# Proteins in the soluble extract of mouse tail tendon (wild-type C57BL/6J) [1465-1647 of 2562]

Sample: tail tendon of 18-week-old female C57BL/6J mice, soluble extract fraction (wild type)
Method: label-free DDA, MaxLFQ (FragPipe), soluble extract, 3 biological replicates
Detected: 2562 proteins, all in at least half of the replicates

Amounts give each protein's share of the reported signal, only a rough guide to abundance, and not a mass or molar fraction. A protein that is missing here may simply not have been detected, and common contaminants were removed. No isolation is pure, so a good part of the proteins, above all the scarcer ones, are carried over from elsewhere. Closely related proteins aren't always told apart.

Rank	Gene name	Protein id	Name	Share (ppm)	Seen in	Usual location
1465	Tnpo1	Q8BFY9	Transportin-1	53	3/3	cytoplasm and nucleus
1466	Gulp1	Q8K2A1	PTB domain-containing engulfment adapter protein 1	53	3/3	cytoplasm
1467	Bcat2	O35855	Branched-chain-amino-acid aminotransferase, mitochondrial	53	3/3	mitochondrion
1468	Stip1	Q60864	Stress-induced-phosphoprotein 1	53	3/3	cytoplasm and nucleus
1469	Snx6	Q6P8X1	Sorting nexin-6	53	3/3	early endosome membrane and cytoplasmic vesicle
1470	Aifm2	Q8BUE4	Ferroptosis suppressor protein 1	52	3/3	lipid droplet and cell membrane
1471	Ak3	Q9WTP7	GTP:AMP phosphotransferase AK3, mitochondrial	52	3/3	mitochondrion
1472	Snx3	O70492	Sorting nexin-3	52	3/3	early endosome and cytoplasmic vesicle
1473	Nans	Q99J77	N-acetylneuraminate-9-phosphate synthase	52	3/3	cytoplasm
1474	Gmppa	Q922H4	Mannose-1-phosphate guanylyltransferase regulatory subunit alpha	52	3/3	cytoplasm
1475	Sec23ip	G3X928	SEC23-interacting protein	52	3/3	
1476	Gfpt1	P47856	Glutamine--fructose-6-phosphate aminotransferase [isomerizing] 1	52	3/3	
1477	Naxd	Q9CZ42	ATP-dependent (S)-NAD(P)H-hydrate dehydratase	52	3/3	mitochondrion
1478	Sigmar1	O55242	Sigma non-opioid intracellular receptor 1	52	3/3	nucleus and cytoplasmic vesicle
1479	Thumpd1	Q99J36	THUMP domain-containing protein 1	52	3/3	
1480	Mcur1	Q9CXD6	Mitochondrial calcium uniporter regulator 1	52	3/3	mitochondrion
1481	Clptm1l	Q8BXA5	Lipid scramblase CLPTM1L	52	3/3	endoplasmic reticulum
1482	Slc30a7	Q9JKN1	Zinc transporter 7	52	3/3	Golgi and cytoplasmic vesicle
1483	Stim1	P70302	Stromal interaction molecule 1	52	3/3	cell membrane and endoplasmic reticulum
1484	Stx7	O70439	Syntaxin-7	52	3/3	early endosome membrane
1485	Dync1li2	Q6PDL0	Cytoplasmic dynein 1 light intermediate chain 2	51	3/3	cytoplasm and cytoskeleton
1486	Ctnna1	P26231	Catenin alpha-1	51	3/3	cytoplasm and cytoskeleton
1487	Ndufa7	Q9Z1P6	NADH dehydrogenase [ubiquinone] 1 alpha subcomplex subunit 7	51	3/3	mitochondrion
1488	Cadm3	Q99N28	Cell adhesion molecule 3	51	3/3	cell membrane and cell junction
1489	Rragc	Q99K70	Ras-related GTP-binding protein C	51	3/3	cytoplasm and nucleus
1490	St13	Q99L47	Hsc70-interacting protein	51	3/3	cytoplasm
1491	Txndc12	Q9CQU0	Thioredoxin domain-containing protein 12	51	3/3	endoplasmic reticulum
1492	Prkca	F6V1A4	Protein kinase C, alpha	51	3/3	
1493	Mthfd1	Q922D8	C-1-tetrahydrofolate synthase, cytoplasmic	51	3/3	cytoplasm
1494	Ano6	Q6P9J9	Anoctamin-6	51	3/3	cell membrane
1495	Atic	Q9CWJ9	Bifunctional purine biosynthesis protein ATIC	51	3/3	cytoplasm and cytosol
1496	Plekhf1	Q3TB82	Pleckstrin homology domain-containing family F member 1	50	3/3	nucleus and cytoplasm
1497	Mecp2	Q9Z2D6	Methyl-CpG-binding protein 2	50	3/3	nucleus
1498	Lcp1	Q61233	Plastin-2	50	3/3	cytoplasm and cytoskeleton
1499	Ca5b	Q9QZA0	Carbonic anhydrase 5B, mitochondrial	50	3/3	mitochondrion
1500	Twf2	Q9Z0P5	Twinfilin-2	50	3/3	cytoplasm and cytoskeleton
1501	Dctn3	Q9Z0Y1	Dynactin subunit 3	50	2/3	cytoplasm and cytoskeleton
1502	Nploc4	P60670	Nuclear protein localization protein 4 homolog	50	3/3	cytoplasm and cytosol
1503	Col16a1	Q8BLX7	Collagen alpha-1(XVI) chain	50	3/3	secreted and extracellular space
1504	Capn5	O08688	Calpain-5	50	3/3	
1505	Sars1	P26638	Serine--tRNA ligase, cytoplasmic	50	3/3	cytoplasm and nucleus
1506	Marcks	P26645	Myristoylated alanine-rich C-kinase substrate	50	3/3	cell membrane and cytoplasm
1507	G3bp1	P97855	Ras GTPase-activating protein-binding protein 1	50	3/3	cytoplasm and cytosol
1508	Pdpr	Q7TSQ8	Pyruvate dehydrogenase phosphatase regulatory subunit, mitochondrial	49	3/3	mitochondrion
1509	Aldh1a1	P24549	Aldehyde dehydrogenase 1A1	49	3/3	cytoplasm and cytosol
1510	Ppp2cb	P62715	Serine/threonine-protein phosphatase 2A catalytic subunit beta isoform	49	3/3	cytoplasm and nucleus
1511	Rock2	P70336	Rho-associated protein kinase 2	49	3/3	cytoplasm and cell membrane
1512	Stxbp1	O08599	Syntaxin-binding protein 1	49	3/3	cytoplasm and cytosol
1513	Acsl1	P41216	Long-chain-fatty-acid--CoA ligase 1	49	3/3	mitochondrion and peroxisome
1514	Acp1	Q9D358	Low molecular weight phosphotyrosine protein phosphatase	49	3/3	cytoplasm
1515	Col14a1	Q80X19	Collagen alpha-1(XIV) chain	49	3/3	secreted and extracellular space
1516	Abhd12	Q99LR1	Lysophosphatidylserine lipase ABHD12	49	3/3	endoplasmic reticulum and mitochondrion
1517	Rdh11	Q9QYF1	Retinol dehydrogenase 11	49	3/3	endoplasmic reticulum
1518	Papss2	O88428	Bifunctional 3'-phosphoadenosine 5'-phosphosulfate synthase 2	49	3/3	
1519	Slc12a4	Q9JIS8	Solute carrier family 12 member 4	49	3/3	cell membrane
1520	Ubr4	A2AN08	E3 ubiquitin-protein ligase UBR4	49	2/3	cytoplasm and cytoskeleton
1521	G6pdx	Q00612	Glucose-6-phosphate 1-dehydrogenase X	49	3/3	cytoplasm and cytosol
1522	Dhrs4	Q99LB2	Dehydrogenase/reductase SDR family member 4	49	3/3	peroxisome
1523	Ppp2r2a	Q6P1F6	Serine/threonine-protein phosphatase 2A 55 kDa regulatory subunit B alpha isoform	49	3/3	
1524	Rpl29	P47915	Large ribosomal subunit protein eL29	49	3/3	cytoplasm
1525	Gmds	Q8K0C9	GDP-mannose 4,6 dehydratase	48	3/3	
1526	Cnn2	Q08093	Calponin-2	48	2/3	
1527	Ptgr3	Q8BGC4	Prostaglandin reductase-3	48	3/3	peroxisome
1528	Pi4ka	E9Q3L2	Phosphatidylinositol 4-kinase alpha	48	3/3	cytoplasm and cell membrane
1529	Thrap3	Q569Z6	Thyroid hormone receptor-associated protein 3	48	3/3	nucleus and nucleoplasm
1530	Kbtbd11	Q8BNW9	Kelch repeat and BTB domain-containing protein 11	48	3/3	
1531	Apool	Q78IK4	MICOS complex subunit Mic27	48	3/3	mitochondrion
1532	Arfgap1	Q9EPJ9	ADP-ribosylation factor GTPase-activating protein 1	48	3/3	cytoplasm and Golgi
1533	Bmp1	P98063	Bone morphogenetic protein 1	48	3/3	Golgi and secreted
1534	Eci2	Q9WUR2	Enoyl-CoA delta isomerase 2	48	3/3	mitochondrion and peroxisome
1535	Arfip1	G5E8V9	Arfaptin-1	48	3/3	Golgi
1536	Alcam	Q61490	CD166 antigen	48	3/3	cell membrane and cell projection
1537	Ctnnb1	Q02248	Catenin beta-1	48	3/3	cytoplasm and nucleus
1538	Cse1l	Q9ERK4	Exportin-2	48	3/3	cytoplasm and nucleus
1539	Etf1	Q8BWY3	Eukaryotic peptide chain release factor subunit 1	48	3/3	cytoplasm
1540	Blvra	Q9CY64	Biliverdin reductase A	48	3/3	cytoplasm and cytosol
1541	Chd4	Q6PDQ2	Chromodomain-helicase-DNA-binding protein 4	48	3/3	nucleus and cytoplasm
1542	P10404	P10404	MLV-related proviral Env polyprotein	47	3/3	virion membrane and cell membrane
1543	Entpd1	P55772	Ectonucleoside triphosphate diphosphohydrolase 1	47	3/3	membrane and caveola
1544	Tuba8	Q9JJZ2	Tubulin alpha-8 chain	47	3/3	cytoplasm and cytoskeleton
1545	Vps26b	Q8C0E2	Vacuolar protein sorting-associated protein 26B	47	3/3	cytoplasm and membrane
1546	Snrpa	Q62189	U1 small nuclear ribonucleoprotein A	47	3/3	nucleus
1547	Huwe1	Q7TMY8	E3 ubiquitin-protein ligase HUWE1	47	3/3	cytoplasm and nucleus
1548	Cyp2d22	F7BSI7	Cytochrome P450, family 2, subfamily d, polypeptide 22	47	3/3	
1549	Anp32e	P97822	Acidic leucine-rich nuclear phosphoprotein 32 family member E	47	3/3	cytoplasm and nucleus
1550	Mtatp8	P03930	ATP synthase F(0) complex subunit 8	47	3/3	mitochondrion
1551	Sec62	Q8BU14	Translocation protein SEC62	47	3/3	endoplasmic reticulum
1552	Myot	Q9JIF9	Myotilin	47	2/3	cell membrane and sarcolemma
1553	Ankrd29	A0A3Q4EGJ3	Ankyrin repeat domain 29	47	3/3	
1554	Stx5	Q8K1E0	Syntaxin-5	47	3/3	endoplasmic reticulum and Golgi
1555	Pacsin2	Q9WVE8	Protein kinase C and casein kinase substrate in neurons protein 2	47	3/3	cytoplasm and cytoskeleton
1556	Calhm5	Q8R100	Calcium homeostasis modulator protein 5	47	3/3	membrane
1557	Mtmr2	Q9Z2D1	Phosphatidylinositol-3,5-bisphosphate 3-phosphatase MTMR2	47	2/3	cytoplasm and early endosome membrane
1558	Sdf4	Q61112	45 kDa calcium-binding protein	46	3/3	Golgi
1559	Mat2a	Q3THS6	S-adenosylmethionine synthase isoform type-2	46	3/3	
1560	Osbp	Q3B7Z2	Oxysterol-binding protein 1	46	3/3	cytoplasm and cytosol
1561	Ruvbl1	P60122	RuvB-like 1	46	3/3	nucleus and nucleoplasm
1562	Pfdn2	O70591	Prefoldin subunit 2	46	3/3	nucleus and cytoplasm
1563	Cox7a2	P48771	Cytochrome c oxidase subunit 7A2, mitochondrial	46	3/3	mitochondrion
1564	Niban2	Q8R1F1	Protein Niban 2	46	3/3	cytoplasm and cytosol
1565	Magoh	P61327	Protein mago nashi homolog	46	2/3	nucleus and cytoplasm
1566	Epdr1	Q99M71	Mammalian ependymin-related protein 1	46	3/3	lysosome and secreted
1567	Ostc	Q78XF5	Oligosaccharyltransferase complex subunit OSTC	46	3/3	endoplasmic reticulum and membrane
1568	Clec3a	Q9EPW4	C-type lectin domain family 3 member A	46	3/3	secreted
1569	Actr1b	Q8R5C5	Beta-centractin	46	3/3	cytoplasm and cytoskeleton
1570	Csnk2a1	Q60737	Casein kinase II subunit alpha	46	3/3	nucleus
1571	Dnajc25	A2ALW5	DnaJ homolog subfamily C member 25	46	3/3	membrane
1572	Fn3krp	Q8K274	Ketosamine-3-kinase	46	3/3	
1573	Grhpr	Q91Z53	Glyoxylate reductase/hydroxypyruvate reductase	46	3/3	
1574	Os9	Q8K2C7	Protein OS-9	46	3/3	endoplasmic reticulum
1575	Rraga	Q80X95	Ras-related GTP-binding protein A	46	3/3	cytoplasm and nucleus
1576	Tomm20	Q9DCC8	Mitochondrial import receptor subunit TOM20 homolog	45	3/3	mitochondrion
1577	Pacsin3	Q99JB8	Protein kinase C and casein kinase II substrate protein 3	45	3/3	cytoplasm and cell membrane
1578	Atxn2	O70305	Ataxin-2	45	2/3	cytoplasm
1579	Mmut	P16332	Methylmalonyl-CoA mutase, mitochondrial	45	3/3	mitochondrion and cytoplasm
1580	Nfic	P70255	Nuclear factor 1 C-type	45	3/3	nucleus
1581	Prkar2a	A0A0A6YX73	cAMP-dependent protein kinase type II-alpha regulatory subunit	45	3/3	
1582	Tprg1l	Q9DBS2	Tumor protein p63-regulated gene 1-like protein	45	3/3	cytoplasmic vesicle and secretory vesicle
1583	Rab31	Q921E2	Ras-related protein Rab-31	45	3/3	early endosome and Golgi
1584	Emc8	O70378	ER membrane protein complex subunit 8	45	3/3	endoplasmic reticulum
1585	Ndufa11	Q9D8B4	NADH dehydrogenase [ubiquinone] 1 alpha subcomplex subunit 11	45	3/3	mitochondrion
1586	Cmpk2	Q3U5Q7	UMP-CMP kinase 2, mitochondrial	45	2/3	mitochondrion
1587	Klc1	A0A5F8MPZ2	Kinesin light chain	45	3/3	
1588	Sytl4	Q9R0Q1	Synaptotagmin-like protein 4	45	3/3	membrane and cytoplasmic vesicle
1589	Uchl5	Q9WUP7	Ubiquitin carboxyl-terminal hydrolase isozyme L5	45	3/3	cytoplasm and nucleus
1590	Ola1	Q9CZ30	Obg-like ATPase 1	45	3/3	cytoplasm and nucleus
1591	Ccn2	P29268	CCN family member 2	45	3/3	secreted and extracellular space
1592	Sord	Q64442	Sorbitol dehydrogenase	45	3/3	mitochondrion and cell projection
1593	Pitpnb	P53811	Phosphatidylinositol transfer protein beta isoform	45	3/3	Golgi and endoplasmic reticulum
1594	Cpne6	Q9Z140	Copine-6	45	2/3	cytoplasm and cell membrane
1595	Rab9a	Q9R0M6	Ras-related protein Rab-9A	45	3/3	cell membrane and endoplasmic reticulum
1596	Derl1	Q99J56	Derlin-1	45	3/3	endoplasmic reticulum
1597	Snrpg	P62309	Small nuclear ribonucleoprotein G	45	3/3	cytoplasm and cytosol
1598	Rnase4	F6UFB0	Ribonuclease, RNase A family 4	45	2/3	
1599	Sf3a3	Q9D554	Splicing factor 3A subunit 3	44	3/3	nucleus
1600	Hgs	Q99LI8	Hepatocyte growth factor-regulated tyrosine kinase substrate	44	3/3	cytoplasm and early endosome membrane
1601	Ptges3	Q9R0Q7	Prostaglandin E synthase 3	44	3/3	cytoplasm
1602	Myl9	Q9CQ19	Myosin regulatory light polypeptide 9	44	3/3	cytoplasm and cytoskeleton
1603	Hip1	Q8VD75	Huntingtin-interacting protein 1	44	3/3	cytoplasm and nucleus
1604	Ppp3r1	Q63810	Calcineurin subunit B type 1	44	3/3	cytoplasm and cytosol
1605	Dnajc11	Q5U458	DnaJ homolog subfamily C member 11	44	3/3	mitochondrion
1606	Prpf40a	Q9R1C7	Pre-mRNA-processing factor 40 homolog A	44	3/3	nucleus
1607	Tmem65	Q4VAE3	Transmembrane protein 65	44	3/3	cell membrane and mitochondrion
1608	Kpna3	O35344	Importin subunit alpha-4	44	3/3	cytoplasm and nucleus
1609	Eif3m	Q99JX4	Eukaryotic translation initiation factor 3 subunit M	44	3/3	cytoplasm
1610	Slmap	Q3URD3	Sarcolemmal membrane-associated protein	44	3/3	cell membrane and sarcolemma
1611	Iars1	Q8BU30	Isoleucine--tRNA ligase, cytoplasmic	44	3/3	cytoplasm and cytosol
1612	Impa1	O55023	Inositol monophosphatase 1	44	3/3	cytoplasm
1613	Mapre3	Q6PER3	Microtubule-associated protein RP/EB family member 3	44	3/3	cytoplasm and cytoskeleton
1614	Clip1	Q922J3	CAP-Gly domain-containing linker protein 1	44	3/3	cytoplasm and cytoskeleton
1615	Zbtb20	Q8K0L9	Zinc finger and BTB domain-containing protein 20	44	2/3	nucleus
1616	Gdi1	P50396	Rab GDP dissociation inhibitor alpha	44	3/3	cytoplasm and Golgi
1617	Fkbp3	Q62446	Peptidyl-prolyl cis-trans isomerase FKBP3	43	3/3	nucleus
1618	Nop56	Q9D6Z1	Nucleolar protein 56	43	3/3	nucleus and nucleolus
1619	Rbm8a	Q9CWZ3	RNA-binding protein 8A	43	3/3	nucleus and cytoplasm
1620	Irgm1	Q60766	Immunity-related GTPase family M protein 1	43	3/3	Golgi and cell membrane
1621	Ufc1	Q9CR09	Ubiquitin-fold modifier-conjugating enzyme 1	43	3/3	
1622	Drg2	Q9QXB9	Developmentally-regulated GTP-binding protein 2	43	3/3	nucleus and cytoplasm
1623	Snu13	Q9D0T1	NHP2-like protein 1	43	3/3	nucleus and nucleolus
1624	Eef1a2	P62631	Elongation factor 1-alpha 2	43	3/3	endoplasmic reticulum
1625	Rhot1	Q8BG51	Mitochondrial Rho GTPase 1	43	3/3	mitochondrion
1626	Xdh	Q00519	Xanthine dehydrogenase/oxidase	43	3/3	cytoplasm and peroxisome
1627	Dbi	P31786	Acyl-CoA-binding protein	43	3/3	endoplasmic reticulum and Golgi
1628	Rheb	Q921J2	GTP-binding protein Rheb	43	3/3	endomembrane system and lysosome
1629	Tjp1	F6ZPF1	Tight junction protein 1	43	3/3	
1630	Arl3	Q9WUL7	ADP-ribosylation factor-like protein 3	43	3/3	Golgi and cytoplasm
1631	Pvalb	P32848	Parvalbumin alpha	43	3/3	
1632	Tsg101	Q61187	Tumor susceptibility gene 101 protein	43	3/3	cytoplasm and early endosome membrane
1633	Hpcal1	P62748	Hippocalcin-like protein 1	42	3/3	membrane
1634	Fkbp8	O35465	Peptidyl-prolyl cis-trans isomerase FKBP8	42	3/3	mitochondrion
1635	Neb	A0A571BF46	Nebulin	42	2/3	
1636	Atad3a	Q925I1	ATPase family AAA domain-containing protein 3A	42	3/3	mitochondrion
1637	Sub1	P11031	Activated RNA polymerase II transcriptional coactivator p15	42	3/3	nucleus
1638	Ambp	Q07456	Protein AMBP	42	3/3	secreted and endoplasmic reticulum
1639	Csde1	Q91W50	Cold shock domain-containing protein E1	42	3/3	cytoplasm and stress granule
1640	Deptor	Q570Y9	DEP domain-containing mTOR-interacting protein	42	2/3	lysosome
1641	Rab4b	Q91ZR1	Ras-related protein Rab-4B	42	3/3	cell membrane and early endosome membrane
1642	Dnm1l	Q8K1M6	Dynamin-1-like protein	42	3/3	cytoplasm and cytosol
1643	Ndufs4	Q9CXZ1	NADH dehydrogenase [ubiquinone] iron-sulfur protein 4, mitochondrial	42	3/3	mitochondrion
1644	Vti1b	O88384	Vesicle transport through interaction with t-SNAREs homolog 1B	42	3/3	early endosome membrane and late endosome membrane
1645	Slc29a1	Q9JIM1	Equilibrative nucleoside transporter 1	42	3/3	basolateral cell membrane and apical cell membrane
1646	Fam98b	Q80VD1	Protein FAM98B	41	3/3	nucleus and cytoplasm
1647	Ddx17	Q501J6	Probable ATP-dependent RNA helicase DDX17	41	3/3	nucleus and nucleolus